Polar cationic metabolites in feces of mice colonized with ulcerative colitis patient microbiota

Germ-free C57BL/6 mice were colonized with gut microbiota from patients with ulcerative colitis, producing human-microbiota-associated mice that the study found susceptible to Clostridioides difficile infection. Their feces were freeze-dried and extracted, and charged small molecules were measured by capillary electrophoresis mass spectrometry in positive ion mode. Fecal metabolites mix host, dietary and bacterial sources.

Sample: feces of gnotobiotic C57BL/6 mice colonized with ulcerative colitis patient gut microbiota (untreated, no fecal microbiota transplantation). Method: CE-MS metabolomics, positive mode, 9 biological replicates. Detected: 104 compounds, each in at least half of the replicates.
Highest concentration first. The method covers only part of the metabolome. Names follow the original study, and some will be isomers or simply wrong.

1. Glutamic acid
2. 5-Aminopentanoic acid
3. Proline
4. Lysine
5. Alanine
6. Aspartic acid
7. Taurine
8. 5-Hydroxyindoleacetic acid
9. Indole-3-acetaldehyde
10. Glycine
11. Serine
12. Arginine
13. Glutamine
14. Hydroxyproline
15. Asparagine
16. Threonine
17. Valine
18. Ala-Ala
19. Allantoin
20. N-Acetylputrescine
21. Tyrosine
22. Uridine
23. Leucine
24. Histidine
25. gamma-Butyrobetaine
26. Methionine
27. Ornithine
28. Thymine
29. Choline
30. gamma-Glutamyl-2-aminobutyric acid
31. 3-Aminoisobutyric acid
32. Phosphorylcholine
33. Spermidine
34. N-Acetylglucosamine  found in 6 of 9
35. Isoleucine
36. Indole-3-acetamide
37. Mannosamine
38. N1-Acetylspermidine
39. Thymidine  found in 8 of 9
40. Phenylalanine
41. GABA
42. 5-Hydroxylysine
43. Betaine
44. Homovanillic acid
45. 1-Amino-2-propanol
46. Methionine sulfoxide
47. Sarcosine
48. Tryptophan
49. Ophthalmic acid
50. Pipecolic acid
51. Guanine
52. N1,N8-Diacetylspermidine
53. Citrulline
54. beta-Alanine
55. Gly-Leu
56. Nicotinamide
57. Imidazolelactic acid  found in 8 of 9
58. Inosine  found in 7 of 9
59. 6-Hydroxynicotinic acid
60. Homoserine
61. 3-Amino-1,2-propanediol
62. Putrescine
63. Glycerophosphocholine  found in 8 of 9
64. Saccharopine
65. Diethanolamine
66. 2-Aminoadipic acid
67. S-Adenosylmethionine
68. N6-Acetyllysine
69. 4-Guanidinobutanoic acid
70. Gly-Gly
71. Carnitine
72. ADMA
73. 7-Methylguanine
74. Creatine
75. 1-Methylnicotinamide
76. N-Acetylornithine
77. Adenosine
78. Cadaverine
79. Urocanic acid
80. Tyramine
81. Pyridoxal
82. 3-Hydroxyanthranilic acid  found in 6 of 9
83. SDMA
84. Hypoxanthine
85. alpha-Methylserine
86. Serotonin  found in 7 of 9
87. Histamine
88. N6,N6,N6-Trimethyllysine
89. N8-Acetylspermidine
90. 5'-Methylthioadenosine
91. Creatinine
92. Thiamine  found in 8 of 9
93. 5-Aminolevulinic acid  found in 7 of 9
94. Glucosaminic acid  found in 7 of 9
95. O-Acetylserine  found in 5 of 9
96. 3-Methylhistidine
97. Agmatine
98. 4-Hydroxymethylimidazole
99. N-Acetylhistamine
100. Ectoine
101. Trigonelline
102. Adenine  found in 8 of 9
103. Guanidoacetic acid  found in 8 of 9
104. N1,N12-Diacetylspermine  found in 5 of 9

Glutamic acid and 5-aminopentanoic acid lead the list; 5-aminopentanoic acid is a bacterial product of proline and lysine breakdown. Free amino acids, taurine and indole derivatives of tryptophan such as indole-3-acetaldehyde make up most of the rest of the top.